== acnA (Aconitate hydratase A), Escherichia coli [P25516] ==

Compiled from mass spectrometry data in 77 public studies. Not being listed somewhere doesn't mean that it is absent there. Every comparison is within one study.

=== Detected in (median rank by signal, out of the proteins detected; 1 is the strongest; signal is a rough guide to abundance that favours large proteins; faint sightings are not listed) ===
- cultured cells (Escherichia coli with Piromyces finnis): no. 120 of 1600 (1 study)
- cultured cells (Escherichia coli with Escherichia phage hildybeyeler): no. 170 of 2400 (1 study)
- biofilm: no. 340 of 2100 (2 studies, 160 to 520)
- cultured cells: no. 340 of 1600 (64 studies, middle half 130 to 560)
- cultured cells (Escherichia coli with Escherichia virus T7): no. 580 of 2700 (1 study)
- cultured cells (Escherichia coli with Eggerthella lenta): no. 480 of 1300 (1 study)
- adhered cells: no. 660 of 1000 (1 study)

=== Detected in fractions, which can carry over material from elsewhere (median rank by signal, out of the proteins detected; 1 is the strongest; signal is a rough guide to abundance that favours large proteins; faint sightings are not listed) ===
- cultured cells, membrane vesicles, gradient fraction 11: no. 20 of 1900 (1 study)
- cultured cells, Tris-soluble fraction: no. 100 of 830 (1 study)
- cultured cells, soluble fraction: no. 300 of 2100 (1 study)
- colony biofilm, outer membrane and extracellular matrix: no. 180 of 610 (1 study)
- cultured cells, OOPS interphase: no. 290 of 1100 (1 study)
- cultured cells, soluble high molecular weight fraction: no. 490 of 1800 (1 study)
- cultured cells, protein aggregates: no. 650 of 2400 (1 study)

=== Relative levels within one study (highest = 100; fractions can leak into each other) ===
- fractions of cultured cells: Tris-soluble fraction 100, Tris/Triton X-100-soluble fraction 12, Tris/SDS-soluble fraction 5

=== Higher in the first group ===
- Escherichia coli cells; pta mutant vs wild type: 1.8× (n=3)
- Escherichia coli MG1655 cells grown in LB; dnaKJ and lon deletion vs wild type: 1.6× (n=2)
- Escherichia coli BW25113 cultures carrying the pMW118 vector; ssrA deletion vs wild type, both with pMW118 vector: 1.9× (n=3)
- Escherichia coli K-12 DH5α cells grown in M9LB medium; exponential phase vs lag phase: 1.6× (n=3)
- OOPS interphase (protein-RNA adducts) from UV-cross-linked Escherichia coli K-12 DH5α cells grown in M9LB medium; exponential phase vs lag phase: 1.8× (n=3)
- Escherichia coli K-12 MG1655 cultures in minimal medium; 0.45 mM glyphosate from start (chronic) vs vehicle control: 1.9× (n=3)
- Escherichia coli K-12 MG1655 cultures in minimal medium; 0.95 mM glyphosate from start (chronic) vs vehicle control: 2.5× (n=3)
- Escherichia coli K-12 MG1655 cultures in minimal medium; 0.95 mM glyphosate added at 4 h (acute) vs vehicle control: 1.7× (n=3)
- soluble fraction of E. coli delta metC cells grown in minimal medium to stationary phase; Resc4 expression vs natural metC expression: 1.8× (n=3)
- human SNU-C5 colorectal cancer cells; EPEC-1 infection (2 h) vs uninfected: 11× (n=2)
- human SNU-C5 colorectal cancer cells; EPEC-2 infection (2 h) vs uninfected: 9.7× (n=2)
- human SNU-C5 colorectal cancer cells; EPEC-1 TirAA infection (2 h) vs uninfected: 12× (n=2)

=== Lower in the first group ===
- Escherichia coli W3110 Δrha cells carrying a rhamnose-inducible expression vector, grown in LB; periplasmic hGH production (DsbA signal peptide) vs empty vector: 2.2× (n=3)
- Escherichia coli W3110 Δrha cells carrying a rhamnose-inducible expression vector, grown in LB; periplasmic hGH production (Hbp signal peptide) vs empty vector: 2.2× (n=3)
- Escherichia coli K-12 MG1655 cells grown in MOPS glucose minimal medium; fur deletion vs wild type, anaerobic growth: 1.5× (n=3)
- Escherichia coli K-12 MG1655 cells grown in MOPS glucose minimal medium; fur deletion vs wild type, aerobic growth: 1.9× (n=3)
- Escherichia coli K-12 cells growing in LB; 90 min outgrowth vs stationary phase (0 min): 2.6× (n=2)
- extraintestinal pathogenic Escherichia coli strain UTI89 grown in LB to mid-log phase; miaA deletion vs wild type: 1.8× (n=3)
- Escherichia coli MG1655 cultures grown to mid-log phase; relA spoT double mutant vs wild type: 2.1× (n=3)
- Escherichia coli K-12 DH5α cells grown in M9LB medium; early stationary phase vs exponential phase: 1.6× (n=3)
- OOPS interphase (protein-RNA adducts) from UV-cross-linked Escherichia coli K-12 DH5α cells grown in M9LB medium; early stationary phase vs exponential phase: 1.3× (n=3)
- Escherichia coli ATCC 25922 grown to early stationary phase in Mueller-Hinton broth; nitroxoline-resistant mutant M10 vs wild type: 2.3× (n=4)
- Escherichia coli BW25113 cells grown anaerobically in LB with nitrate; tusA deletion vs wild type: 5.4× (n=3)
- Escherichia coli BW25113 cells grown anaerobically in LB with nitrate; mnmA deletion vs wild type: 2.9× (n=3)
- Escherichia coli BW25113 cells grown anaerobically in LB with nitrate; 2,2'-dipyridyl (iron chelation) vs no chelator, in tusA deletion: 1.7× (n=3)
- engineered formatotrophic Escherichia coli K4 strains carrying the mevalonate pathway plasmid; evolved K4Me1 vs K4e parental strain, during mevalonate production: 1.8× (n=4)
- engineered formatotrophic Escherichia coli K4 strains; evolved K4Me1 vs K4e parental strain: 1.6× (n=3)
- Escherichia coli cells grown in M9 minimal medium; glucose plus casamino acids vs glucose only, strain LY177: 1.5× (n=3)

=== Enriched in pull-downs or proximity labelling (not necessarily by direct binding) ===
- photoaffinity probe streptavidin pull-downs from Escherichia coli K-12 lysate; phosphohistidine analog probe pull-down vs methyl control probe pull-down: 2.6× (n=3)
- soluble lysate of Escherichia coli on Ni-NTA columns; Resc4 pull-down vs column without bait: quantified only in Resc4 bait (n=2)

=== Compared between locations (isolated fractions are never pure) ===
- Escherichia coli K-12 MG1655 cells grown in LB to early stationary phase; Tris/Triton X-100-soluble fraction vs Tris-soluble fraction: 5.5× lower (n=3)
- Escherichia coli K-12 MG1655 cells grown in LB to early stationary phase; Tris/SDS-soluble fraction vs Tris-soluble fraction: 17× lower (n=3)